**Mut (methylmalonyl CoA mutase), Rattus norvegicus**

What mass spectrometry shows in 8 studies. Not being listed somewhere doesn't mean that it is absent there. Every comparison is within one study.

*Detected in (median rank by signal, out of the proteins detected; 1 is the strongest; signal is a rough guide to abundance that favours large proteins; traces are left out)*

- right ventricle [no. 330 of 5300 (1 study)]
- left ventricle [no. 340 of 5400 (1 study)]
- left atrium [no. 430 of 5600 (1 study)]
- right atrium [no. 450 of 5700 (1 study)]
- Sertoli cells [no. 980 of 4400 (1 study)]
- cardiomyocytes [no. 1100 of 5500 (1 study)]
- neurointermediate lobe of pituitary [no. 1700 of 7800 (1 study)]
- R28 cells [no. 1600 of 4200 (1 study)]
- spermatocytes [no. 1800 of 4300 (1 study)]
- brain [no. 1700 of 3300 (1 study)]
- oligodendrocyte precursor cells [no. 2000 of 3400 (1 study)]
- spermatids [no. 2500 of 4200 (1 study)]

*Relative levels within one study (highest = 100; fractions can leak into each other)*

- left ventricle 100, right ventricle 99, left atrium 59, right atrium 48

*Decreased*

- thapsigargin 200 nM (24 h) vs untreated [rat INS-1E insulinoma cells]: 1.5× (n=2)

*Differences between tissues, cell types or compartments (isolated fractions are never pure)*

- left atrium vs left ventricle [heart tissue of rats]: 1.7× lower (n=3)
- right atrium vs right ventricle [heart tissue of rats]: 1.9× lower (n=3)